H2AX (Histone H2A) in Salmo salar [B5X5B2]

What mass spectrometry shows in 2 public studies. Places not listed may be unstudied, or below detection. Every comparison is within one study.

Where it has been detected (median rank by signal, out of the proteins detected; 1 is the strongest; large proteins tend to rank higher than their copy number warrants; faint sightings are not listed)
pituitary gland [#5 of 9400 (1 study)]
cerebellum [#8 of 9300 (1 study)]
telencephalon [#18 of 9700 (1 study)]
optic tectum [#29 of 9400 (1 study)]
medulla oblongata [#36 of 9100 (1 study)]
blood plasma [#250 of 370 (1 study)]